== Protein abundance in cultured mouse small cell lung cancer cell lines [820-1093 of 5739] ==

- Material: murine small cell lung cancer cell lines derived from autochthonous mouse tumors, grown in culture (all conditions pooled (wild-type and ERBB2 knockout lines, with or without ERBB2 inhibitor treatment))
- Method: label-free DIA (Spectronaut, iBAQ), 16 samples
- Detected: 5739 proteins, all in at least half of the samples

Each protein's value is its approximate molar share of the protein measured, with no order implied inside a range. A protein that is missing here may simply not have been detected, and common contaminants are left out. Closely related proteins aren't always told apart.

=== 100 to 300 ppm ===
- Abcf2, ATP-binding cassette sub-family F member 2
- Acaa1a, 3-ketoacyl-CoA thiolase A, peroxisomal
- Acadm, Medium-chain specific acyl-CoA dehydrogenase, mitochondrial
- Acads, Short-chain specific acyl-CoA dehydrogenase, mitochondrial
- Acat2, Acetyl-CoA acetyltransferase, cytosolic
- Acly, ATP-citrate synthase
- Actr1b, Beta-centractin
- Adi1, Acireductone dioxygenase
- Adk, Adenosine kinase
- Agps, Alkyldihydroxyacetonephosphate synthase, peroxisomal
- Ak3, GTP:AMP phosphotransferase AK3, mitochondrial
- Akr1c13, Aldo-keto reductase family 1 member C13
- Alad, Delta-aminolevulinic acid dehydratase
- Anxa7, Annexin A7
- Ap1b1, AP-1 complex subunit beta-1
- Ap2m1, AP-2 complex subunit mu
- Api5, Apoptosis inhibitor 5
- Apobec3, DNA dC->dU-editing enzyme APOBEC-3
- Arfip1, Arfaptin-1
- Arl1, ADP-ribosylation factor-like protein 1
- Arl6ip5, PRA1 family protein 3
- Arl8a, ADP-ribosylation factor-like protein 8A
- Arpc5l, Actin-related protein 2/3 complex subunit 5-like protein
- Asl, Argininosuccinate lyase
- Ass1, Argininosuccinate synthase
- Atad1, Outer mitochondrial transmembrane helix translocase
- Atl3, Atlastin-3
- Atp1a1, Sodium/potassium-transporting ATPase subunit alpha-1
- Atp2a2, Sarcoplasmic/endoplasmic reticulum calcium ATPase 2
- Atp6v1a, V-type proton ATPase catalytic subunit A
- Atp6v1b2, V-type proton ATPase subunit B, brain isoform
- Bcas2, Pre-mRNA-splicing factor SPF27
- Bclaf1, Bcl-2-associated transcription factor 1
- Blvra, Biliverdin reductase A
- Bola1, BolA-like protein 1
- Brix1, Ribosome biogenesis protein BRX1 homolog
- Bud31, Protein BUD31 homolog
- Bzw1, eIF5-mimic protein 2
- Cad, Multifunctional protein CAD
- Cand1, Cullin-associated NEDD8-dissociated protein 1
- Cars1, Cysteine--tRNA ligase, cytoplasmic
- Cav1, Caveolin-1
- Cbr1, Carbonyl reductase [NADPH] 1
- Ccdc124, Coiled-coil domain-containing protein 124
- Ccdc47, PAT complex subunit CCDC47
- Cdk4, Cyclin-dependent kinase 4
- Celf2, CUGBP Elav-like family member 2
- Cfap298, Cilia- and flagella-associated protein 298
- Cfdp1, Craniofacial development protein 1
- Chchd3, MICOS complex subunit Mic19
- Cks2, Cyclin-dependent kinases regulatory subunit 2
- Clint1, Clathrin interactor 1
- Cltb, Clathrin light chain B
- Clu, Clusterin
- Cndp2, Cytosolic non-specific dipeptidase
- Copb1, Coatomer subunit beta
- Copb2, Coatomer subunit beta'
- Cope, Coatomer subunit epsilon
- Cops4, COP9 signalosome complex subunit 4
- Copz1, Coatomer subunit zeta-1
- Cpox, Oxygen-dependent coproporphyrinogen-III oxidase, mitochondrial
- Csde1, Cold shock domain-containing protein E1
- Cse1l, Exportin-2
- Csnk2a2, Casein kinase II subunit alpha'
- Csnk2b, Casein kinase II subunit beta
- Ctsl, Procathepsin L
- Dbn1, Drebrin
- Dctn2, Dynactin subunit 2
- Ddost, Dolichyl-diphosphooligosaccharide--protein glycosyltransferase 48 kDa subunit
- Ddx19a, ATP-dependent RNA helicase DDX19A
- Denr, Density-regulated protein
- Dhfr, Dihydrofolate reductase
- Dlst, Dihydrolipoyllysine-residue succinyltransferase component of 2-oxoglutarate dehydrogenase complex, mitochondrial
- Dnaja2, DnaJ homolog subfamily A member 2
- Dpy30, Protein dpy-30 homolog
- Dync1i2, Cytoplasmic dynein 1 intermediate chain 2
- Dync1li1, Cytoplasmic dynein 1 light intermediate chain 1
- Ebna1bp2, Probable rRNA-processing protein EBP2
- Eci1, Enoyl-CoA delta isomerase 1, mitochondrial
- Ehd4, EH domain-containing protein 4
- Eif2a, Eukaryotic translation initiation factor 2A
- Eif4g1, Eukaryotic translation initiation factor 4 gamma 1
- Eif4g2, Eukaryotic translation initiation factor 4 gamma 2
- Emc8, ER membrane protein complex subunit 8
- Etf1, Eukaryotic peptide chain release factor subunit 1
- Etfa, Electron transfer flavoprotein subunit alpha, mitochondrial
- Ethe1, Persulfide dioxygenase ETHE1, mitochondrial
- Fam162a, Protein FAM162A
- Fam50a, Protein FAM50A
- Farsb, Phenylalanine--tRNA ligase beta subunit
- Fh, Fumarate hydratase, mitochondrial
- Fxr1, RNA-binding protein FXR1
- Gatd3, Glutamine amidotransferase-like class 1 domain-containing protein 3, mitochondrial
- Gdi1, Rab GDP dissociation inhibitor alpha
- Get3, ATPase GET3
- Gfus, GDP-L-fucose synthase
- Glod4, Glyoxalase domain-containing protein 4
- Glrx3, Glutaredoxin-3
- Gls, Glutaminase kidney isoform, mitochondrial
- Gorasp2, Golgi reassembly-stacking protein 2
- Gprc5a, Retinoic acid-induced protein 3
- Grb2, Growth factor receptor-bound protein 2
- Gsta1, Glutathione S-transferase A1
- Gstm1, Glutathione S-transferase Mu 1
- Hars1, Histidine--tRNA ligase, cytoplasmic
- Hat1, Histone acetyltransferase type B catalytic subunit
- Hdgfl2, Hepatoma-derived growth factor-related protein 2
- Hdlbp, Vigilin
- Hgs, Hepatocyte growth factor-regulated tyrosine kinase substrate
- Hmgn2, Non-histone chromosomal protein HMG-17
- Hsd17b4, Peroxisomal multifunctional enzyme type 2
- Hsph1, Heat shock protein 105 kDa
- Hyou1, Hypoxia up-regulated protein 1
- Igf2bp1, Insulin-like growth factor 2 mRNA-binding protein 1
- Igf2bp2, Insulin-like growth factor 2 mRNA-binding protein 2
- Immt, MICOS complex subunit Mic60
- Isyna1, Inositol-3-phosphate synthase 1
- Kif5b, Kinesin-1 heavy chain
- Kpna2, Importin subunit alpha-1
- Kpna3, Importin subunit alpha-4
- Lad1, Ladinin-1
- Lima1, LIM domain and actin-binding protein 1
- Lrrfip1, Leucine-rich repeat flightless-interacting protein 1
- Lsm2, U6 snRNA-associated Sm-like protein LSm2
- Lxn, Latexin
- Lyar, Cell growth-regulating nucleolar protein
- Maoa, Amine oxidase [flavin-containing] A
- Mcm3, DNA replication licensing factor MCM3
- Mmgt1, ER membrane protein complex subunit 5
- Mob1a, MOB kinase activator 1A
- Mrto4, mRNA turnover protein 4 homolog
- Mvp, Major vault protein
- Myo1c, Unconventional myosin-Ic
- Naa15, N-alpha-acetyltransferase 15, NatA auxiliary subunit
- Napa, Alpha-soluble NSF attachment protein
- Ndufa5, NADH dehydrogenase [ubiquinone] 1 alpha subcomplex subunit 5
- Ndufb5, NADH dehydrogenase [ubiquinone] 1 beta subcomplex subunit 5, mitochondrial
- Ndufs6, NADH dehydrogenase [ubiquinone] iron-sulfur protein 6, mitochondrial
- Ndufv1, NADH dehydrogenase [ubiquinone] flavoprotein 1, mitochondrial
- Niban2, Protein Niban 2
- Nolc1, Nucleolar and coiled-body phosphoprotein 1
- Nop16, Nucleolar protein 16
- Npepps, Puromycin-sensitive aminopeptidase
- Nras, GTPase NRas
- Nsdhl, Sterol-4-alpha-carboxylate 3-dehydrogenase, decarboxylating
- Nsun2, RNA cytosine C(5)-methyltransferase NSUN2
- Nt5c, 5'(3')-deoxyribonucleotidase, cytosolic type
- Nucb1, Nucleobindin-1
- Oat, Ornithine aminotransferase, mitochondrial
- Oxct1, Succinyl-CoA:3-ketoacid coenzyme A transferase 1, mitochondrial
- Padi2, Protein-arginine deiminase type-2
- Pawr, PRKC apoptosis WT1 regulator protein
- Pdcd5, Programmed cell death protein 5
- Pdha1, Pyruvate dehydrogenase E1 component subunit alpha, somatic form, mitochondrial
- Pdhb, Pyruvate dehydrogenase E1 component subunit beta, mitochondrial
- Pdk3, [Pyruvate dehydrogenase (acetyl-transferring)] kinase isozyme 3, mitochondrial
- Pfas, Phosphoribosylformylglycinamidine synthase
- Pfdn1, Prefoldin subunit 1
- Pgam5, Serine/threonine-protein phosphatase PGAM5, mitochondrial
- Pgk2, Phosphoglycerate kinase 2
- Pitrm1, Presequence protease, mitochondrial
- Plin3, Perilipin-3
- Plp2, Proteolipid protein 2
- Pmpca, Mitochondrial-processing peptidase subunit alpha
- Pmpcb, Mitochondrial-processing peptidase subunit beta
- Podxl, Podocalyxin
- Pola1, DNA polymerase alpha catalytic subunit
- Ppa2, Inorganic pyrophosphatase 2, mitochondrial
- Ppil1, Peptidyl-prolyl cis-trans isomerase-like 1
- Ppp1cb, Serine/threonine-protein phosphatase PP1-beta catalytic subunit
- Ppp1r2, Protein phosphatase inhibitor 2
- Prkaca, cAMP-dependent protein kinase catalytic subunit alpha
- Psmd5, 26S proteasome non-ATPase regulatory subunit 5
- Psmd8, 26S proteasome non-ATPase regulatory subunit 8
- Psmd9, 26S proteasome non-ATPase regulatory subunit 9
- Psme3, Proteasome activator complex subunit 3
- Ptms, Parathymosin
- Ptrh2, Peptidyl-tRNA hydrolase 2, mitochondrial
- Puf60, Poly(U)-binding-splicing factor PUF60
- Pura, Transcriptional activator protein Pur-alpha
- Pygb, Glycogen phosphorylase, brain form
- Rab35, Ras-related protein Rab-35
- Rab8a, Ras-related protein Rab-8A
- Rae1, mRNA export factor
- Rala, Ras-related protein Ral-A
- Ranbp3, Ran-binding protein 3
- Rangap1, Ran GTPase-activating protein 1
- Rbpms, RNA-binding protein with multiple splicing
- Rcc1, Regulator of chromosome condensation
- Rpn2, Dolichyl-diphosphooligosaccharide--protein glycosyltransferase subunit 2
- Rsu1, Ras suppressor protein 1
- RTRAF, RNA transcription, translation and transport factor protein
- S100a14, Protein S100-A14
- Sae1, SUMO-activating enzyme subunit 1
- Sec13, Protein SEC13 homolog
- Sec31a, Protein transport protein Sec31A
- Septin8, Septin-8
- Septin9, Septin-9
- Sf3a1, Splicing factor 3A subunit 1
- Sf3a2, Splicing factor 3A subunit 2
- Sf3b1, Splicing factor 3B subunit 1
- Sf3b6, Splicing factor 3B subunit 6
- Sfxn1, Sideroflexin-1
- Sgta, Small glutamine-rich tetratricopeptide repeat-containing protein alpha
- Sh3bgrl2, SH3 domain-binding glutamic acid-rich-like protein 2
- Shtn1, Shootin-1
- Slc25a24, Mitochondrial adenyl nucleotide antiporter SLC25A24
- Smap, Small acidic protein
- Smu1, WD40 repeat-containing protein SMU1
- Snrnp200, U5 small nuclear ribonucleoprotein 200 kDa helicase
- Snrpa, U1 small nuclear ribonucleoprotein A
- Snw1, SNW domain-containing protein 1
- Snx2, Sorting nexin-2
- Snx6, Sorting nexin-6
- Sorbs2, Sorbin and SH3 domain-containing protein 2
- Sptan1, Spectrin alpha chain, non-erythrocytic 1
- Srm, Spermidine synthase
- Srrt, Serrate RNA effector molecule homolog
- Srsf4, Serine/arginine-rich splicing factor 4
- Srsf9, Serine/arginine-rich splicing factor 9
- Ssr1, Translocon-associated protein subunit alpha
- Sugt1, Protein SGT1 homolog
- Surf6, Surfeit locus protein 6
- Tcea1, Transcription elongation factor A protein 1
- Tcerg1, Transcription elongation regulator 1
- Tfrc, Transferrin receptor protein 1
- Timm10, Mitochondrial import inner membrane translocase subunit Tim10
- Timp1, Metalloproteinase inhibitor 1
- Tjp1, Tight junction protein 1
- Tln1, Talin-1
- Tm9sf4, Transmembrane 9 superfamily member 4
- Tpd52l2, Tumor protein D54
- Ttll12, Tubulin--tyrosine ligase-like protein 12
- Tuba1c, Tubulin alpha-1C chain
- Tuba3a, Tubulin alpha-3 chain
- Twf1, Twinfilin-1
- Txndc5, Thioredoxin domain-containing protein 5
- U2af2, Splicing factor U2AF 65 kDa subunit
- Ube2d2, Ubiquitin-conjugating enzyme E2 D2
- Ube2m, NEDD8-conjugating enzyme Ubc12
- Ube2z, Ubiquitin-conjugating enzyme E2 Z
- Ubl4a, Ubiquitin-like protein 4A
- Ubqln2, Ubiquilin-2
- Ubxn1, UBX domain-containing protein 1
- Uchl5, Ubiquitin carboxyl-terminal hydrolase isozyme L5
- Ufc1, Ubiquitin-fold modifier-conjugating enzyme 1
- Umps, Uridine 5'-monophosphate synthase
- Uqcrfs1, Cytochrome b-c1 complex subunit Rieske, mitochondrial
- Utp6, U3 small nucleolar RNA-associated protein 6 homolog
- Vapb, Vesicle-associated membrane protein-associated protein B
- Vps35, Vacuolar protein sorting-associated protein 35
- Wdr5, WD repeat-containing protein 5
- Wdr74, WD repeat-containing protein 74
- Wdr77, Methylosome protein WDR77
- Wfdc2, WAP four-disulfide core domain protein 2
- Xrn2, 5'-3' exoribonuclease 2
- Ybx3, Y-box-binding protein 3

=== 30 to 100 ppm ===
- Cdc20, Cell division cycle protein 20 homolog
- Cpsf2, Cleavage and polyadenylation specificity factor subunit 2
- Cstf1, Cleavage stimulation factor subunit 1
- H1-4, Histone H1.4
- Hk2, Hexokinase-2
- Mphosph10, U3 small nucleolar ribonucleoprotein protein MPP10
- Nampt, Nicotinamide phosphoribosyltransferase
- Ndufc2, NADH dehydrogenase [ubiquinone] 1 subunit C2
- Pfkl, ATP-dependent 6-phosphofructokinase, liver type
- Phf5a, PHD finger-like domain-containing protein 5A
- Plaur, Urokinase plasminogen activator surface receptor
- Rbm25, RNA-binding protein 25
- Sptbn1, Spectrin beta chain, non-erythrocytic 1
- Tomm22, Mitochondrial import receptor subunit TOM22 homolog
- Trap1, Heat shock protein 75 kDa, mitochondrial
- Ube2c, Ubiquitin-conjugating enzyme E2 C
- Uso1, General vesicular transport factor p115